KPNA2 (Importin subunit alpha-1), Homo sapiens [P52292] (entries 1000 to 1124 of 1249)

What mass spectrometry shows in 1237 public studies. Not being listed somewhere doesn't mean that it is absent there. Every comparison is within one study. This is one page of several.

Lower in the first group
- doxycycline-induced SPG7 E409Q vs uninduced (DMSO), in human HEK cells with inducible His-tagged SPG7: 1.6x (n=5)
- cysteine-free vs cysteine-containing medium, non-targeting siRNA, in human HEK293T cells: 1.5x (n=3)
- cysteine-free vs cysteine-containing medium, LRRC58 siRNA, in human HEK293T cells: 1.7x (n=3)
- 14 days on 3D PDMS scaffolds vs day 0, in CD34-positive hematopoietic stem cells from mobilized peripheral blood of healthy donors, expanded in vitro: 1.8x (n=4)
- day 11 vs day 7 of culture, in human hematopoietic stem cells cultured ex vivo: 2.4x (n=4)
- day 12 of hepatogenic differentiation vs day 0 undifferentiated, in human induced pluripotent stem cells undergoing hepatogenic differentiation: 14x (n=4)
- day 12 of HC3X differentiation vs day 0 undifferentiated, in human induced pluripotent stem cells undergoing hepatogenic differentiation: 19x (n=4)
- day 20 of HC3X differentiation vs day 0 undifferentiated, in human induced pluripotent stem cells undergoing hepatogenic differentiation: 19x (n=4)
- HNF4A DNA-binding domain deletion vs wild type, at day 9, in hepatic progenitor cells (day 9 of differentiation) derived from human embryonic stem cells: 2x (n=4)
- HNF4A SUMO consensus motif mutant (K365R, D367A) vs wild type, at day 9, in hepatic progenitor cells (day 9 of differentiation) derived from human embryonic stem cells: 1.5x (n=4)
- simvastatin (25 µM, 48 h) vs vehicle control, in human HepG2 cells: 2x (n=3, technical repeats)
- monkeypox virus infection (24 h) vs mock infection (24 h), in human HFF-1 foreskin fibroblast cells: 2x (n=5)
- HK83 Δtle5 Δglh vs wild-type HK83, both with A. actinomycetemcomitans JP2, in immortalized human gingival keratinocyte HGEK-16 cells: 2x (n=6)
- ATRA (10 µM, 72 h) vs no ATRA, wild type, in human HL-60 cells: 2.9x (n=2)
- CD44 siRNA knockdown vs control, in human Hs578T breast cancer cells: 1.5x (n=3)
- miR-940 overexpression vs control pre-miR transfection, in human HT-1080 fibrosarcoma cells: 2.2x (n=4)
- RSL3 vs vehicle (DMSO), in human HT-1080 fibrosarcoma cells: 1.3x (n=3)
- PHD2 and GSTP1 double knockout vs control, in human HT29 colorectal cancer cells: 3.1x (n=3)
- ionizing radiation-induced senescence vs proliferating cells, in human hTERT RPE-1 retinal pigment epithelial cells: 6.4x (n=4)
- 10 mM FAC with copper vs untreated, in human Huh7 hepatoma cells: 1.5x (n=4)
- Zika virus infection vs mock, in empty-vector control cells, in human Huh7.5 hepatoma cells transduced with lentivirus: 1.8x (n=4)
- dengue virus 2 infection vs mock, in empty-vector control cells, in human Huh7.5 hepatoma cells transduced with lentivirus: 2x (n=5)
- day 7 vs day 0 of differentiation, in human imBMEP-A immortalized bone marrow erythroid progenitor cells: 19x (n=8)
- replicative senescent vs proliferative, in NP-40-insoluble fraction of human IMR90 lung fibroblasts: 2x (n=4)
- replicative senescent vs proliferative, both ATP-supplemented, in NP-40-insoluble fraction of human IMR90 lung fibroblasts: 1.9x (n=4)
- replicative senescent vs proliferative, in NP-40-soluble fraction of human IMR90 lung fibroblasts: 1.9x (n=4)
- replicative senescent vs proliferative, both ATP-supplemented, in NP-40-soluble fraction of human IMR90 lung fibroblasts: 2.2x (n=4)
- replicative senescent vs proliferative, in total lysate of human IMR90 lung fibroblasts: 2x (n=4)
- Inflachromene (5 days) vs untreated, in proliferative early-passage human IMR90 lung fibroblasts: 7.1x (n=3)
- serum starvation (0.01% FBS, 1 day) vs complete medium, in proliferative early-passage human IMR90 lung fibroblasts: 3.9x (n=3)
- hydrogen peroxide (2 h, lysed 24 h later) vs untreated, in proliferative early-passage human IMR90 lung fibroblasts: 2.3x (n=3)
- replicative senescence vs proliferative cells, in human IMR90 lung fibroblasts: 1.6x (n=4)
- induced hepatocytes vs iPSCs, both control, in induced hepatocytes differentiated from human iPSCs in culture vs human induced pluripotent stem cells: 12x (n=5)
- Ngn2-induced neurons (18 days) vs hiPSCs, in human hiPSC-derived Ngn2-induced neurons vs human hiPSCs: 13x (n=2)
- day 1 vs day 0 of neuronal differentiation, in H9 human embryonic stem cells differentiating into induced neurons by NGN2 induction: 1.4x (n=2)
- day 2 vs day 0 of neuronal differentiation, in H9 human embryonic stem cells differentiating into induced neurons by NGN2 induction: 2.3x (n=2)
- day 4 vs day 0 of neuronal differentiation, in H9 human embryonic stem cells differentiating into induced neurons by NGN2 induction: 4.6x (n=2)
- day 6 vs day 0 of neuronal differentiation, in H9 human embryonic stem cells differentiating into induced neurons by NGN2 induction: 4.8x (n=2); this study has 3 more such comparisons
- 9 days of differentiation vs undifferentiated iPSCs, in human iPSC-derived NGN2-induced glial-free excitatory neurons (igNeurons) differentiated from iPSCs: 12x (n=3)
- day 40 neurons vs undifferentiated iPSCs, in human iPSC-derived NGN2-induced glial-free excitatory neurons (igNeurons) differentiated from iPSCs: 23x (n=3)
- day 7 of neuronal induction vs undifferentiated iPSCs, in human iPSC-derived cells carrying doxycycline-inducible NGN2, cultured feeder-free: 8.8x (n=3)
- day 14 of neuronal induction vs undifferentiated iPSCs, in human iPSC-derived cells carrying doxycycline-inducible NGN2, cultured feeder-free: 7.1x (n=3)
- day 60 vs day 5 of maturation, wild type, in human iPSC-derived cardiomyocytes: 8.3x (n=3)
- day 60 vs day 5 of maturation, cTnC D65A mutant, in human iPSC-derived cardiomyocytes: 3.9x (n=3)
- iPSC-derived endothelial cells (day 21) vs undifferentiated iPSCs, in human iPSC-derived endothelial cells vs human induced pluripotent stem cells: 14x (n=3)
- day 17 of differentiation vs day 0, in human induced pluripotent stem cells differentiated into keratinocytes in culture: 10x (n=5)
- day 3 of neuronal differentiation vs undifferentiated iPSCs, in human KOLF2.1J iPSCs differentiated into neurons in culture: 2.9x (n=5)
- day 7 of neuronal differentiation vs undifferentiated iPSCs, in human KOLF2.1J iPSCs differentiated into neurons in culture: 7.6x (n=5)
- day 10 of neuronal differentiation vs undifferentiated iPSCs, in human KOLF2.1J iPSCs differentiated into neurons in culture: 7.6x (n=5)
- day 14 of neuronal differentiation vs undifferentiated iPSCs, in human KOLF2.1J iPSCs differentiated into neurons in culture: 9.7x (n=5); this study has 2 more such comparisons
- day 3 vs day 0 of doxycycline-induced NGN3 differentiation, in human NGN3-inducible iPSC-derived neurons (NGN3m line) differentiated in culture: 1.5x (n=3)
- day 5 vs day 0 of doxycycline-induced NGN3 differentiation, in human NGN3-inducible iPSC-derived neurons (NGN3m line) differentiated in culture: 2.8x (n=3)
- day 5 vs day 3 of doxycycline-induced NGN3 differentiation, in human NGN3-inducible iPSC-derived neurons (NGN3m line) differentiated in culture: 1.9x (n=3)
- day 4 of differentiation vs day 0 iPSCs, in human Ff-I01 iPSCs differentiated into hepatocyte-like cells in 2D culture: 5.1x (n=2)
- day 7 of differentiation vs day 0 iPSCs, in human Ff-I01 iPSCs differentiated into hepatocyte-like cells in 2D culture: 6.4x (n=3)
- day 9 of differentiation vs day 0 iPSCs, in human Ff-I01 iPSCs differentiated into hepatocyte-like cells in 2D culture: 6.7x (n=3)
- day 11 of differentiation vs day 0 iPSCs, in human Ff-I01 iPSCs differentiated into hepatocyte-like cells in 2D culture: 11x (n=3); this study has 3 more such comparisons
- apical-out suspension culture vs Matrigel culture, both in differentiation medium for 6 days, in human jejunal enteroids derived from adult stem cells: 16x (n=4)
- pitavastatin (24 h) vs DMSO, in BRAF-inhibitor resistant cells, in human K029A melanoma cells: 2.2x (n=3)
- pitavastatin (24 h) vs DMSO, in LacZ-expressing cells, in chronically BRAF-inhibitor adapted human K029A melanoma cells: 1.6x (n=3)
- PMA vs untreated, in SNORD127-inactivated cells, in human K562 cells with SNORD127 gene inactivated: 3.9x (n=3)
- PMA vs untreated, in SNORD98-inactivated cells, in human K562 cells with SNORD98 gene inactivated: 3x (n=4)
- PMA vs untreated, in SNORD91A-inactivated cells, in human K562 cells with SNORD91A gene inactivated: 4.9x (n=4)
- heat shock (0 h recovery) vs mock shock, in NP-40-soluble proteins of human K562 cells: 1.7x (n=3)
- heat shock (1 h recovery) vs mock shock, in NP-40-soluble proteins of human K562 cells: 1.4x (n=3)
- heat shock (2 h recovery) vs mock shock, in NP-40-soluble proteins of human K562 cells: 1.6x (n=3)
- heat shock (3 h recovery) vs mock shock, in NP-40-soluble proteins of human K562 cells: 1.6x (n=3)
- imatinib vs untreated in K562, in human K562 chronic myeloid leukemia cells and their imatinib-resistant derivative ImR: 1.7x (n=4)
- LIN28A shRNA knockdown vs scrambled shRNA, in human imatinib-resistant ImR K562 cells transduced with shRNA: 1.3x (n=3)
- differentiation day 1 (24 h) vs proliferating myoblasts (day -1), in immortalized human KM155C25 skeletal muscle satellite cells: 2.2x (n=3)
- differentiation day 2 (48 h) vs proliferating myoblasts (day -1), in immortalized human KM155C25 skeletal muscle satellite cells: 3x (n=3)
- differentiation day 3 (72 h) vs proliferating myoblasts (day -1), in immortalized human KM155C25 skeletal muscle satellite cells: 3.2x (n=3)
- differentiation day 4 (96 h) vs proliferating myoblasts (day -1), in immortalized human KM155C25 skeletal muscle satellite cells: 3.4x (n=3)
- LNCaP prostate cancer cells vs benign RWPE-1 cells, both in MEM, in human LNCaP prostate cancer cells vs human RWPE-1 benign prostate epithelial cells: 1.9x (n=3)
- 10 nM R1881 vs ethanol vehicle, in human LNCaP cells grown in charcoal-stripped serum medium: 4.3x (n=3)
- compound T (48 h) vs DMSO, in human LNCaP cells: 3.8x (n=3)
- day 15 of differentiation vs day 0, wild type, in human LUHMES cells differentiated towards neurons in culture: 4.9x (n=3)
- ovariectomy with vehicle vs intact mice with vehicle, in MM134 human lobular carcinoma cell xenograft tumours grown intraductally in mouse mammary glands: 1.9x (n=5)
- STARD7 shRNA knockdown vs control shRNA, in human MCF7 breast cancer cells: 2.8x (n=3)
- long-term estrogen-deprived (LTED) cells in their own estrogen-free medium vs parental cells in normal medium, in human MCF7 breast cancer cells: 2x (n=3)
- long-term estrogen deprivation vs parental regular medium, in human MCF7 breast cancer cells: 2x (n=3)
- CD44 siRNA knockdown vs control, in human MDA-MB-231 breast cancer cells: 1.5x (n=3)
- palbociclib (7 days) vs DMSO, in serum-containing medium, in human MDA-MB-231 breast cancer cells: 2.6x (n=2)
- palbociclib (7 days) vs DMSO, serum-free medium for the last 24 h, in human MDA-MB-231 breast cancer cells: 2.4x (n=3)
- palbociclib (7 days) vs DMSO, in serum-free culture medium of human MDA-MB-231 breast cancer cells: 1.5x (n=3)
- 500 nM HSND80 (24 h) vs DMSO, in human MDA-MB-231 breast cancer cells: 2x (n=4)
- doxycycline-induced CTTN knockdown vs uninduced, in Mel-167 circulating melanoma tumor cell line with doxycycline-inducible CTTN shRNA: 2.3x (n=3)
- day 2 vs day 0 of adipogenic induction, no inhibitor, in human mesenchymal stem cells during induced adipogenic differentiation: 2.4x (n=3)
- doxycycline-induced EWSR1-FLI1 knockdown vs untreated, in human MHH-ES-1 Ewing sarcoma cells with doxycycline-inducible EWSR1-FLI1 shRNA: 2.4x (n=3)
- JPH203 vs untreated, in human MIA PaCa-2 pancreatic cancer cells: 1.7x (n=3)
- TA shRNA knockdown vs wild type (10 days), in human MKL-1 Merkel cell carcinoma cells: 1.8x (n=3)
- palbociclib (24 h) vs DMSO, in human MM.1S multiple myeloma cells: 1.9x (n=2)
- YKL-06-102 (24 h) vs DMSO, in human MM.1S multiple myeloma cells: 1.7x (n=2)
- E14 (1 µM, 18 h) vs DMSO, in human MM.1S multiple myeloma cells: 1.7x (n=4)
- PMA vs untreated, in human MO3.13 oligodendroglial cell line: 1.6x (n=3)
- 100 nM crenolanib vs DMSO control, in human MOLM-14 acute myeloid leukemia cells: 2.3x (n=3)
- crenolanib plus HPI-1 combination vs DMSO control, in human MOLM-14 acute myeloid leukemia cells: 2.4x (n=3)
- 100 nM crenolanib vs DMSO control, in extracellular vesicles secreted by human MOLM-14 acute myeloid leukemia cells: 1.5x (n=3)
- 10 nM crenolanib plus 50 nM HPI-1 vs DMSO control, in extracellular vesicles secreted by human MOLM-14 acute myeloid leukemia cells: 1.4x (n=3)
- differentiation time point 10 vs time point 1, in human iPSC-derived patterned motor neurons: 5x (n=2)
- Flex glyphosate formulation (24 h) vs water, in human MUTZ-3-derived dendritic-like cells: 2.1x (n=3)
- POEA (24 h) vs water, in human MUTZ-3-derived dendritic-like cells: 1.9x (n=3)
- differentiation medium vs proliferation medium, in immortalized human skeletal muscle cells (7304.1 line) in differentiation medium vs immortalized human skeletal muscle cells (7304.1 line) in proliferation medium: 5.4x (n=3)
- day 10 vs day 1 of differentiation, without IGF1, in primary human myotubes differentiated in culture from skeletal muscle myoblasts in serum-free medium: 1.9x (n=4)
- day 10 vs day 1 of differentiation, with IGF1, in primary human myotubes differentiated in culture from skeletal muscle myoblasts in serum-free medium: 2.7x (n=4)
- ALKAL2 with lorlatinib vs ALKAL2 alone, 24 h, in human NB1 neuroblastoma cells: 1.9x (n=2)
- IFN-γ (48 h) vs no IFN-γ, both with negative control siRNA, in human NCI-H1944 lung adenocarcinoma cells: 1.5x (n=3)
- IFN-γ (48 h) vs no IFN-γ, both with PTP4A1 siRNA, in human NCI-H1944 lung adenocarcinoma cells: 2.1x (n=3)
- TGF-beta (24 h) vs unstimulated, in human NCI-H1975 lung carcinoma cells: 2x (n=3)
- neural progenitor cells vs pluripotent stem cells, in neural progenitor cells differentiated from human induced pluripotent stem cells vs human induced pluripotent stem cells: 4.6x (n=6)
- day 21 neural stem cells vs day 0 iPSCs, in 3D neural stem cell spheroids derived from human SBAD2 iPSCs by neural induction vs human SBAD2 induced pluripotent stem cells: 4x (n=5)
- DOT1L inhibitor plus EZH2 inhibitor vs DMSO, in human OCI-Ly18 diffuse large B cell lymphoma cells: 1.9x (n=4)
- doxycycline-induced CDS2 knockout vs DMSO vehicle, in human OMM2.5 uveal melanoma cells expressing Cas9 with a doxycycline-inducible CDS2 sgRNA: 1.9x (n=3)
- BCL2 inhibitor (72 h) vs DMSO, in human high-grade serous ovarian cancer cells: 2x (n=3)
- MEK inhibitor (72 h) vs DMSO, in human high-grade serous ovarian cancer cells: 2.1x (n=3)
- RMC-7977 (168 h) vs DMSO, in human PANC-1 pancreatic cancer cells: 2x (n=3)
- sotorasib (5 days) vs DMSO, in human pancreatic ductal adenocarcinoma cells: 1.5x (n=3)
- day 59 duct-like organoids vs day 13 pancreatic progenitors, in pancreatic cells differentiated in vitro from human embryonic stem cell line HUES8: 2.2x (n=3)
- 500 nM brequinar (24 h) vs DMSO, in human PaTu-8902 pancreatic cancer cells: 1.3x (n=3)
- 5 uM brequinar (24 h) vs DMSO, in human PaTu-8902 pancreatic cancer cells: 1.4x (n=3)
- 500 nM brequinar (7 days) vs DMSO, in human PaTu-8902 pancreatic cancer cells: 1.3x (n=3)
- 5 uM brequinar (7 days) vs DMSO, in human PaTu-8902 pancreatic cancer cells: 1.6x (n=3)
- compound T (48 h) vs DMSO, in human PC3 cells: 3.3x (n=3)
- β-boswellic acid (50 µM, 48 h) vs untreated, in human PC-3 prostate cancer cells: 2.4x (n=3)
- doxycycline-induced EWSR1-FLI1 knockdown vs untreated, in human RD-ES Ewing sarcoma cells with doxycycline-inducible EWSR1-FLI1 shRNA: 1.6x (n=3)